Title: TEKT3 Tektin-3, Bos taurus

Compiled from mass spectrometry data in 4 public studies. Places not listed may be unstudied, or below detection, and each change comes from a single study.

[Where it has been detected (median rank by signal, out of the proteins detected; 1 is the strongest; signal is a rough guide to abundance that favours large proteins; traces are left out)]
* sperm — rank 94 of 1700 (3 studies, 86 to 97)

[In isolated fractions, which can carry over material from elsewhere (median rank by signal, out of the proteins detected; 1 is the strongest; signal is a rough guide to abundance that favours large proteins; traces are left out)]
* oviduct, decellularized extracellular matrix — rank 550 of 2500 (1 study)

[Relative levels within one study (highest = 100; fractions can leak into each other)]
* oviduct decellularized extracellular matrix 100

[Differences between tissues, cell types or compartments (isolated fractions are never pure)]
* Bos taurus decellularized extracellular matrix; endometrium vs oviduct: 35× lower (n=10)